Hordeum vulgare A0A287WK03, Uncharacterized protein

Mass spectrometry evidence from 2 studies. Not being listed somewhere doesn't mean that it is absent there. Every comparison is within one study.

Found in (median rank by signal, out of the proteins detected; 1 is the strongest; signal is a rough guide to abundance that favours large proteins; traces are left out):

* shoot — #63 of 1800 (1 study)
* root — #360 of 1900 (1 study)
* root tip — #2000 of 3900 (1 study)

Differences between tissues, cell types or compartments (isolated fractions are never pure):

* shoot vs root, untreated — Hordeum vulgare — 6.6× higher (n=3)